# CTHT_0008900 Putative proteasome regulatory protein in Chaetomium thermophilum

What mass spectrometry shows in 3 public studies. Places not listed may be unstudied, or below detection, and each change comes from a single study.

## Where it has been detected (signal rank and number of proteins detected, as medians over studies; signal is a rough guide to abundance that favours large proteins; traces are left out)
- mycelium — #970 of 3700 (1 study)
- cultured cells — #1300 of 5000 (1 study)

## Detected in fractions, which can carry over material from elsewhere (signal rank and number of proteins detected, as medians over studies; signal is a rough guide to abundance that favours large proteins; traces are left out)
- cultured cells, high-molecular-weight SEC fractions — #520 of 3000 (1 study)